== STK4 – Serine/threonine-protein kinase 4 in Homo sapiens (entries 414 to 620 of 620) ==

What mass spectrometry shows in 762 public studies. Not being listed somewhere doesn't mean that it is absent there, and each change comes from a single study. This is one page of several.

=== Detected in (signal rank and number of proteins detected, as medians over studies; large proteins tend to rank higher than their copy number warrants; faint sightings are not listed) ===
fibroblasts (Homo sapiens with Human betaherpesvirus 5); no. 3800 of 6900 (1 study)
HCT116 cells; no. 3800 of 6700 (12 studies, middle half 2900 to 4200)
KM12C cells; no. 3800 of 6800 (1 study)
colon cancer cells; no. 3600 of 6100 (1 study)
adrenal gland; no. 3800 of 6900 (2 studies, 3600 to 4000)
substantia nigra; no. 3300 of 5200 (1 study)
medulloblastoma tumor; no. 4200 of 8300 (1 study)
intestinal organoid monolayers (Homo sapiens with microbial community); no. 3700 of 6300 (1 study)
cultured adipocytes; no. 3600 of 6000 (1 study)
urinary bladder; no. 3200 of 4600 (1 study)
intestinal epithelial cell monolayers; no. 3400 of 5500 (1 study)
bronchial epithelial cells (Homo sapiens with Severe acute respiratory syndrome-related coronavirus); no. 3400 of 5400 (1 study)
iPSC-derived astrocytes; no. 3900 of 6800 (2 studies, 3700 to 4000)
HaCaT cells (Homo sapiens with Human alphaherpesvirus 1); no. 3600 of 5800 (1 study)
HPAF-II cells; no. 3300 of 4900 (1 study)
MelJuSo cells; no. 3800 of 6700 (1 study)
synovial fibroblasts; no. 3600 of 6000 (1 study)
HEK293T cells (Homo sapiens with Severe acute respiratory syndrome coronavirus 2); no. 3400 of 5200 (1 study)
HT-29 cells; no. 4300 of 8300 (4 studies, 1000 to 4800)
AGS cells; no. 3400 of 5300 (3 studies, 3300 to 4300)
iPSC-derived neurons; no. 4000 of 6900 (3 studies, 3600 to 5300)
SCaBER cells; no. 3500 of 5400 (1 study)
skin organoid epidermis; no. 4000 of 7100 (1 study)
jejunal enterocytes; no. 3800 of 6200 (1 study)
iPSC-derived cardiomyocytes; no. 4500 of 8600 (2 studies, 3100 to 5800)
HFFF-TERT fibroblasts (Homo sapiens with human cytomegalovirus); no. 3700 of 5800 (1 study)
Mast97 cells; no. 4500 of 8700 (1 study)
Huh7 cells (Homo sapiens with Severe acute respiratory syndrome coronavirus 2); no. 4200 of 7600 (1 study)
A549-ACE2 cells (Homo sapiens with Severe acute respiratory syndrome-related coronavirus); no. 3600 of 5700 (1 study)
colon goblet cells; no. 4000 of 6800 (1 study)
NT2-D1 cells; no. 3400 of 4800 (1 study)
medulloblastoma; no. 4300 of 7700 (2 studies, 4200 to 4300)
bone marrow mesenchymal stromal cells; no. 3700 of 5800 (1 study)
retinal pigment epithelium; no. 4100 of 7100 (1 study)
Ewing sarcoma cells; no. 4200 of 7300 (1 study)
endothelial colony forming cells; no. 4500 of 8300 (1 study)
thoracic aorta; no. 4100 of 6800 (1 study)
jejunal mucosa; no. 4000 of 6400 (1 study)
hippocampal graft (Homo sapiens with Mus musculus); no. 4400 of 7600 (1 study)
KM12SM cells; no. 4100 of 6700 (1 study)
Calu-3 cells (Homo sapiens with Severe acute respiratory syndrome coronavirus 2); no. 4400 of 7400 (3 studies, 2200 to 4500)
Huh7 cells; no. 4500 of 7900 (6 studies, 3100 to 4600)
KCNR cells; no. 4800 of 8700 (1 study)
Calu-3 cells; no. 4400 of 7400 (2 studies, 4300 to 4500)
enteroids; no. 4100 of 6300 (1 study)
DKFZ-BT66 cells; no. 3900 of 5700 (1 study)
DKFZ-BT40 cells; no. 3900 of 5600 (1 study)
cervical squamous cell carcinoma cells; no. 4100 of 6300 (1 study)
pancreatic neuroendocrine neoplasm; no. 4400 of 7000 (1 study)
SK-MEL-28 cells; no. 5400 of 11000 (1 study)
GP2d cells; no. 4300 of 6700 (1 study)
brain endothelial cells; no. 4800 of 8500 (1 study)
MAST109 cells; no. 4900 of 8700 (1 study)
blood outgrowth endothelial cells; no. 4800 of 8300 (1 study)
DLD-1 cells; no. 5100 of 9300 (2 studies, 4500 to 5800)
aortic endothelial cells; no. 5000 of 8600 (1 study)
HUVEC; no. 5000 of 8500 (3 studies, 2100 to 6200)
MCF10A cells; no. 4600 of 7400 (3 studies, 3900 to 5400)
mammary xenograft tumor (Homo sapiens with Mus musculus); no. 4900 of 8100 (1 study)
iPSC-derived retinal pigment epithelium; no. 4800 of 7600 (1 study)
PEO1 cells; no. 4400 of 6300 (1 study)
LPS141 cells; no. 4500 of 6600 (1 study)
SU.86.86 cells; no. 4900 of 7900 (1 study)
prostate cancer organoids; no. 4700 of 7100 (1 study)
liver endothelial cells; no. 5200 of 8400 (1 study)
NB1 cells; no. 5200 of 8300 (2 studies, 4400 to 5900)
Huh7 cells (Homo sapiens with MERS coronavirus); no. 4700 of 6900 (1 study)
cardiac endothelial cells; no. 5200 of 8400 (1 study)
kidney endothelial cells; no. 5200 of 8500 (1 study)
lung endothelial cells; no. 5300 of 8500 (1 study)
valve interstitial cells; no. 5000 of 7600 (1 study)
OV231 cells; no. 4900 of 7200 (1 study)
OV81.2 cells; no. 5000 of 7200 (1 study)
prostate cancer cells; no. 5400 of 8400 (2 studies, 4800 to 6000)

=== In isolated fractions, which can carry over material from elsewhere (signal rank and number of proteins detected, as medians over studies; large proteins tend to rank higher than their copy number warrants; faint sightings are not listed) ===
neutrophils, cytosol; no. 290 of 1500 (1 study)
KE-37 cells, centrosomes; no. 420 of 3000 (1 study)
HEK293T cells, REEP5-positive ER membrane vesicles; no. 690 of 3700 (1 study)
Jurkat cells, extracellular vesicles; no. 1100 of 4600 (1 study)
HEK293T cells, microsomes; no. 1600 of 6400 (1 study)
fibroblasts, cytosol; no. 1600 of 6100 (1 study)

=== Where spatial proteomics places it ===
cytosol; U2OS cells, NCI-H1568 cells, SGBS preadipocytes, THP-1 cells, iNeurons, CFBE41o- cells, A549 cells

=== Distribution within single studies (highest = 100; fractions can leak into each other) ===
haematopoietic and lymphoid cancer cell lines 100, pleura cancer cell lines 69, urinary tract cancer cells 52, kidney cancer cell lines 44, down to biliary tract cancer cell lines 21
BT-549 cells 100, HCC1569 cells 87, HCC1937 cells 54, LCC2 cells 52, down to HCC1187 cells 43
HCC38 cells 100, BT-20 cells 89, CAL-51 cells 63, T47D cells 62, down to SUM149PT cells 50
BT-549 cells 100, MDA-MB-231 cells 77, SUM185PE cells 71, HCC1937 cells 68, down to MDA-MB-453 cells 49
Kupffer cells 100, liver sinusoidal endothelial cells 8, hepatic stellate cells 5
EBV B lymphoblastoid cells cell surface 100, BEL-1 cells cell surface 38, TOM-1 cells cell surface 32, KOPN-8 cells cell surface 21, down to BV-173 cells cell surface 18
SD-1 cells 100, SIG-M5 cells 81, PL-21 cells 66, OCI-AML2 cells 60, down to UT-7 cells 22
SH-4 cells 100, SK-MEL-1 cells 98, A375 cells 84, SK-MEL-3 cells 73, down to G-361 cells 45
TALL-104 cells 100, COG-LL-356h cells 65, CCRF-SB cells 62, MN-60 cells 60, down to KARPAS-45 cells 22
COR-L24 cells 100, KYSE-270 cells 47, TT cells 35, SU.86.86 cells 16
HEK293T cells 100, U2OS cells 100, RPE1 cells 77, HCT116 cells 55
PH5CH hepatocytes 100, HLF cells 98, HLE cells 97, SNU-387 cells 65, down to HuH-1 cells 30
BLM cells 100, Jurkat cells 92, NCI-H2030 cells 58, SK-MEL-2 cells 57, down to MCF7 cells 21
AsPC-1 cells 100, Panc 10.05 cells 80, SW1990 cells 52, MIA PaCa-2 cells 49, down to HPAC cells 20
Jurkat cells 100, GAMG cells 40, HEK293 cells 33, HepG2 cells 32, down to LNCaP cells 9
PH5CM-LTb1 cells 100, PH5CH-LTm cells 88, PH5CH cells 72, HLE cells 70, down to HuH-1 cells 22
NOMO-1 cells 100, MOLM-16 cells 60, K562 cells 29
fractions of HEK293T cells: REEP5-positive ER membrane vesicles 100, microsomes 44, whole 41

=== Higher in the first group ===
trastuzumab-resistant vs parental — human BT-474 breast cancer cells — 5.1×
TWS119 (7 µmol/L) vs DMSO — chronically stimulated human primary CD8+ T cells expanded in culture — 1.6× (n=3)
colorectal cancer vs adenoma — colorectal carcinoma tissue vs colorectal adenoma tissue — 1.5× (n=30)
embryoid body differentiation vs undifferentiated stem cells — embryoid bodies differentiated from human H9 embryonic stem cells vs human H9 embryonic stem cells — 1.3× (n=3)
embryoid body differentiation vs undifferentiated stem cells — embryoid bodies differentiated from human HS980 embryonic stem cells vs human HS980 embryonic stem cells — 1.3× (n=3)
5 µM FRB44 vs untreated — patient-derived GNS166 glioma stem cells cultured as adherent neural stem cell cultures — 1.8× (n=4)
5 µM FRB56 vs untreated — patient-derived GNS166 glioma stem cells cultured as adherent neural stem cell cultures — 2× (n=4)
IFNγ plus LPS (48 h) vs untreated — macrophages differentiated from human induced pluripotent stem cells — 1.5× (n=3)
IFNγ plus LPS vs IL-4 (48 h) — macrophages differentiated from human induced pluripotent stem cells — 1.5× (n=3)
day 14 of neuronal differentiation vs undifferentiated iPSCs — human KOLF2.1J iPSCs differentiated into neurons in culture — 1.5× (n=5)
day 21 of neuronal differentiation vs undifferentiated iPSCs — human KOLF2.1J iPSCs differentiated into neurons in culture — 1.6× (n=5)
chronic BRAF-inhibitor resistant vs parental, both DMSO-treated — human K029A melanoma cells — 1.6× (n=3)
lymphocyte-rich hepatocellular carcinoma vs adjacent normal tissue — formalin-fixed paraffin-embedded liver tissue from patients with hepatocellular carcinoma — 1.7× (n=13)
hepatocellular carcinoma tumor vs adjacent non-tumorous liver — immune cell-depleted cell pellets (tumor, hepatocyte and stromal cells) from liver tissue of patients with hepatocellular carcinoma — 2.2× (n=29)
TGF-β1 (10 days) vs untreated — human MCF10A cells — 1.7× (n=2)
palbociclib (7 days) vs DMSO, in serum-containing medium — human MDA-MB-231 breast cancer cells — 1.3× (n=2)
palbociclib (7 days) vs DMSO, serum-free medium for the last 24 h — human MDA-MB-231 breast cancer cells — 1.3× (n=3)
Plasmax vs DMEM culture medium — human MDA-MB-231BR breast cancer cells — quantified only in Plasmax (n=3)
ALKAL2 (24 h) vs untreated — human NB1 neuroblastoma cells — 1.4× (n=2)
2 days after wounding vs 1 day after wounding — full-thickness skin biopsies from leg wounds of healthy older adults — 1.8× (n=14)
7 days after wounding vs 1 day after wounding — full-thickness skin biopsies from leg wounds of healthy older adults — 1.5× (n=14)
periprosthetic joint infection vs non-infectious arthroplasty failure — sonicate fluid from arthroplasty components removed at revision surgery from people — 6.5× (n=24)
2% DMSO vs N2B27 medium without DMSO — human naive pluripotent stem cells differentiated in 2D culture toward trophectoderm — 1.6×
reconditioning with whole blood vs decellularized — tissue-engineered human veins — 1.3× (n=15)

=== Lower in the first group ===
22Rv1 prostate cancer cells vs benign RWPE-1 cells, both in MEM — human 22Rv1 prostate cancer cells vs human RWPE-1 benign prostate epithelial cells — 2.9× (n=3)
thalidomide-degrader-resistant vs parental — human A1847 ovarian cancer cells — 2.9× (n=4)
EBV infection (4 days) vs uninfected — primary B cells isolated from human peripheral blood and cultured — 1.5× (n=3)
EBV infection (7 days) vs uninfected — primary B cells isolated from human peripheral blood and cultured — 1.7× (n=3)
EBV infection (14 days) vs uninfected — primary B cells isolated from human peripheral blood and cultured — 1.8× (n=3)
EBV infection (28 days) vs uninfected — primary B cells isolated from human peripheral blood and cultured — 1.8× (n=3)
auxin-induced UPF1 depletion (18 h) vs DMSO — human HCT116 cells with auxin-inducible degron-tagged UPF1 — 1.5× (n=5)
auxin-induced UPF1 depletion (24 h) vs DMSO — human HCT116 cells with auxin-inducible degron-tagged UPF1 — 1.5× (n=4)
FBXO31 D334N vs wild-type FBXO31, both induced with Shield-1 for 12 h — FBXO31-knockout human HEK293T cells carrying Shield-1-inducible DD-FLAG-FBXO31 — 1.4× (n=3)
cysteine-free medium vs complete medium (24 h) — human HEK293T cells — 1.6× (n=4)
10 µM DUBTAC A1 (48 h) vs DMSO — human Huh7 cells — 1.7× (n=3)
Inflachromene (5 days) vs untreated — proliferative early-passage human IMR90 lung fibroblasts — 1.7× (n=3)
induced hepatocytes vs iPSCs, both control — induced hepatocytes differentiated from human iPSCs in culture vs human induced pluripotent stem cells — quantified only in iPSC control (n=5)
Ngn2-induced neurons (18 days) vs hiPSCs — human hiPSC-derived Ngn2-induced neurons vs human hiPSCs — 1.7× (n=2)
day 12 vs day 0 of neuronal differentiation — H9 human embryonic stem cells differentiating into induced neurons by NGN2 induction — 1.3× (n=2)
day 60 vs day 5 of maturation, cTnC D65A mutant — human iPSC-derived cardiomyocytes — 6.9× (n=3)
day 4 of differentiation vs day 0 iPSCs — human Ff-I01 iPSCs differentiated into hepatocyte-like cells in 2D culture — 2.4× (n=2)
day 7 of differentiation vs day 0 iPSCs — human Ff-I01 iPSCs differentiated into hepatocyte-like cells in 2D culture — 3.6× (n=3)
day 9 of differentiation vs day 0 iPSCs — human Ff-I01 iPSCs differentiated into hepatocyte-like cells in 2D culture — 3.6× (n=3)
day 11 of differentiation vs day 0 iPSCs — human Ff-I01 iPSCs differentiated into hepatocyte-like cells in 2D culture — 4× (n=3); this study has 3 more such comparisons
basal-out suspension culture vs Matrigel culture, both in differentiation medium for 6 days — human jejunal enteroids derived from adult stem cells — 3.4× (n=4)
differentiation day 4 (96 h) vs proliferating myoblasts (day -1) — immortalized human KM155C25 skeletal muscle satellite cells — 1.3× (n=3)
LNCaP prostate cancer cells vs benign RWPE-1 cells, both in MEM — human LNCaP prostate cancer cells vs human RWPE-1 benign prostate epithelial cells — 2.6× (n=3)
tamoxifen-resistant (TAMR) vs parental, both serum-starved and unstimulated — human MCF7 breast cancer cells — 1.6× (n=3)
CAF-induced MDSC vs immature dendritic cells — monocyte-derived myeloid cells from healthy human blood donors — 1.8× (n=3)
day 10 vs day 1 of differentiation, without IGF1 — primary human myotubes differentiated in culture from skeletal muscle myoblasts in serum-free medium — 6× (n=4)
day 10 vs day 1 of differentiation, with IGF1 — primary human myotubes differentiated in culture from skeletal muscle myoblasts in serum-free medium — 3.2× (n=4)
ALKAL2 with lorlatinib vs ALKAL2 alone, 24 h — human NB1 neuroblastoma cells — 1.4× (n=2)
doxycycline-induced CDS2 knockout vs DMSO vehicle — human OMM2.5 uveal melanoma cells expressing Cas9 with a doxycycline-inducible CDS2 sgRNA — 1.4× (n=3)
day 59 duct-like organoids vs day 13 pancreatic progenitors — pancreatic cells differentiated in vitro from human embryonic stem cell line HUES8 — 1.5× (n=3)
5 uM brequinar (24 h) vs DMSO — human PaTu-8902 pancreatic cancer cells — 1.4× (n=3)
KSFM vs MEM culture medium in RWPE-1 cells — human RWPE-1 benign prostate epithelial cells — 1.6× (n=3)
retinoic acid in 10% FBS for 6 days vs undifferentiated — human SH-SY5Y neuroblastoma cells — 1.6× (n=3)
retinoic acid in 3% FBS for 6 days vs undifferentiated — human SH-SY5Y neuroblastoma cells — 1.5× (n=3)
differentiation for 10 days vs undifferentiated, wild type — human SH-SY5Y neuroblastoma cells — 2× (n=3)
primary ciliary dyskinesia vs cystic fibrosis before therapy — sputum of adults and adolescents — 2.1× (n=29)
ELX/TEZ/IVA treatment vs baseline before treatment — sputum of people with cystic fibrosis — 1.6× (n=23)
chronic vs acute stimulation at day 6 — in vitro stimulated primary human T cells — 2× (n=3)
chronic vs acute stimulation at day 8 — in vitro stimulated primary human T cells — 2.7× (n=3)
PMA-differentiated M0 macrophages vs undifferentiated THP-1 monocytes — PMA-differentiated human THP-1 macrophages vs human THP-1 cells — 1.8× (n=3)
TBXT-inhibiting DARPin D4 vs control DARPin E3_5, both with non-targeting sgRNA — human UM-Chor1 chordoma cells expressing Cas9 — 2× (n=3)
TBXT-inhibiting DARPin D4 vs control DARPin E3_5, both with IGFBP3 knockout — human UM-Chor1 chordoma cells expressing Cas9 — 1.8× (n=3)

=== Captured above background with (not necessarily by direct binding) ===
p62 pull-down vs IgG control, untreated cells — anti-p62 immunoprecipitates from human A549 cells vs IgG control immunoprecipitates from human A549 cells — 6.9× (n=4)
nanoparticle set A enrichment vs no nanoparticles — human cerebrospinal fluid peptides in the flow-through of mixed-mode anion exchange glycopeptide enrichment — quantified only in Nanoparticle A (n=2)
nanoparticle set B enrichment vs no nanoparticles — human cerebrospinal fluid peptides in the flow-through of mixed-mode anion exchange glycopeptide enrichment — quantified only in Nanoparticle B (n=2)
BirA*-FLAG-HDLBP induced (doxycycline) vs uninduced, both with biotin — streptavidin pull-downs of biotinylated proteins from human HEK293 Flp-In T-REx cells carrying BirA*-FLAG-HDLBP — quantified only in HDLBP BioID (n=2)
TurboID-TTC5 pull-down vs untagged cells, both DMSO — streptavidin pull-downs of biotinylated proteins from human Flp-In T-REx HEK293 cells — 7.2× (n=2)
HA-miniTurboID-DPP9 S730A pull-down vs cells without bait, both with thapsigargin — streptavidin pull-downs of biotinylated proteins from human HEK293 DPP9 knockout Flp-In T-REx cells — quantified only in mTB-DPP9 S730A bait (n=2)
XO44 probe pull-down vs no-probe control — XO44 probe pull-downs from human HEK293T cells — 4.4× (n=2)
anti-HTT antibody pull-down vs anti-GFP antibody pull-down — anti-immunoprecipitates from human iPSC-derived striatal neurons — quantified only in HTT antibody (n=12)
probe XO44 (2 µM, 1 h) vs DMSO — probe-labelled proteins enriched by NeutrAvidin pull-down from human Jurkat cells — 3.7× (n=3)
XO44 probe vs DMSO without probe — streptavidin pull-downs from human MV4-11 cells — 45× (n=2)
XO44 probe vs no-probe vehicle — XO44 probe pull-downs from human MV4-11 cells — 3.7× (n=2)
BirA-KINDLIN3 vs wild type, both with biotin — streptavidin pull-downs from human NB4 promyelocytic leukemia cells differentiated with ATRA for 7 days — 11× (n=3)

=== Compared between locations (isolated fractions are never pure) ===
nucleus vs cytosol, resting cells — Homo sapiens CD4+ T cells — 6.2× lower (n=3)
membrane/organelle fraction vs cytosol, resting cells — Homo sapiens CD4+ T cells — 3.3× lower (n=3)
fibroblasts vs iPSCs — Homo sapiens — 1.5× higher (n=3)
foreskin fibroblasts vs HS980 embryonic stem cells — Homo sapiens — 1.4× higher (n=3)
nuclear fraction vs cytoplasmic fraction — Homo sapiens HEK293F cells — 3.4× lower (n=4)
HepG2 cells vs PH5CH hepatocytes — Homo sapiens — 1.6× lower (n=3)
HT-29 cells vs iPSCs — Homo sapiens — 1.5× higher (n=3)
low-density vs normal-density neutrophils, both from G-CSF-treated donors — Homo sapiens — 3.4× lower (n=6)
low-density vs normal-density neutrophils, both after surgery — Homo sapiens — 2.2× lower (n=4)
monocytes vs CD8+ T cells — Homo sapiens — 1.8× lower (n=4)
nucleus vs cytosol — human neural stem cells — 1.8× lower (n=4)
RS4;11 B-ALL cells vs EBV B lymphoblastoid cells — Homo sapiens cell surface — 4.5× lower (n=3)
skull vs pelvis — Homo sapiens — 1.5× higher (n=15)

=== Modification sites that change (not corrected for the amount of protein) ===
S21 phosphorylation (Q13043): CRP-XL (10 µg/ml, 5 min) vs resting — washed blood platelets from healthy adult volunteers — 4.3× higher (n=5)
S320 phosphorylation (Q13043): LB-100 (4 µM, 12 h) vs untreated — human SW-480 colorectal adenocarcinoma cells — 2× lower (n=4)
S410 phosphorylation (Q13043): 10% serum (10 min) vs untreated — human DLD-1 cells — 1.6× lower (n=4)
S410 phosphorylation (Q13043): orthochromatic stage vs polychromatophilic stage — FACS-sorted erythroid cells from in vitro differentiation of human CD34+ hematopoietic stem and progenitor cells — 7× lower (n=4)
S410 phosphorylation (Q13043): okadaic acid vs untreated — human retinal pigment epithelial cells — 1.3× higher (n=3)
S438 phosphorylation (Q13043): 30 min anti-IgM stimulation vs unstimulated, both with DMSO solvent — human BL-2 Burkitt lymphoma cells — 1.5× higher (n=2)
S438 phosphorylation (Q13043): CRP-XL (10 µg/ml, 5 min) vs resting — washed blood platelets from healthy adult volunteers — 4.1× higher (n=5)
S438 phosphorylation (Q13043): 10% serum (10 min) vs untreated — human cardiac myocytes (HCM) in culture — 3.4× higher (n=4)
S438 phosphorylation (Q13043): 10% serum (10 min) vs untreated — human HaCaT cells — 4.5× higher (n=4)
S438 phosphorylation (Q13043): USP7 inhibitor (4 h) vs untreated — human retinal pigment epithelial cells — 1.6× higher (n=2)
S438 phosphorylation (Q13043): okadaic acid vs untreated — human retinal pigment epithelial cells — 7.2× higher (n=3)
T177 phosphorylation (Q13043): vvDD-IL2 vaccinia virus infection vs mock — human PANC-1 pancreatic carcinoma cells — 1.4× lower (n=4)
T340 phosphorylation (Q13043): okadaic acid vs untreated — human retinal pigment epithelial cells — 3.8× higher (n=3)
T387 phosphorylation (Q13043): okadaic acid vs untreated — human retinal pigment epithelial cells — 2.1× higher (n=3)
Y433 phosphotyrosine (Q13043): BTK L528W vs wild-type BTK, both DMSO-treated — human TMD8 lymphoma cells expressing BTK — 2.2× higher (n=2)
Y433 phosphotyrosine (Q13043): pirtobrutinib vs DMSO in wild-type BTK cells — human TMD8 lymphoma cells expressing BTK — 1.8× higher (n=2)
Y433 phosphotyrosine (Q13043): pirtobrutinib vs DMSO in BTK L528W cells — human TMD8 lymphoma cells expressing BTK — 1.5× higher (n=3)